## Saccharomyces cerevisiae RPS30B, Small ribosomal subunit protein eS30B

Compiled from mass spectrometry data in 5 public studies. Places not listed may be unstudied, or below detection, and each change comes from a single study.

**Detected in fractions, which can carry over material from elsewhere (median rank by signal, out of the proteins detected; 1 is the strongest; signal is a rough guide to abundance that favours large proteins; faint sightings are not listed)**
  cultured cells, chromatin | rank 1100 of 4000 (1 study)

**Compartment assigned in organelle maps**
  ribosome | yeast cells

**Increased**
  nitrogen limitation (C/N 30) vs carbon limitation — Saccharomyces cerevisiae chemostat cultures at dilution rate 0.2 per hour — 2.2-fold (n=2)
  nitrogen limitation (C/N 50) vs carbon limitation — Saccharomyces cerevisiae chemostat cultures at dilution rate 0.2 per hour — 3.4-fold (n=2)
  nitrogen limitation (C/N 115) vs carbon limitation — Saccharomyces cerevisiae chemostat cultures at dilution rate 0.2 per hour — 4.7-fold (n=2)
  Zeocin vs untreated, in wild-type cells — chromatin fraction of alpha-factor G1-arrested Saccharomyces cerevisiae cells — 1.5-fold (n=3)

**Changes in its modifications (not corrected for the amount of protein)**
  S61 phosphorylation (P0CX34): 8 days of starvation vs exponential growth, both untreated — Saccharomyces cerevisiae cells grown in SD medium — quantified only in day 8 untreated (n=3)
  S61 phosphorylation (P0CX34): starvation vs exponential growth — Saccharomyces cerevisiae BY4741 cells — 55-fold higher (n=2)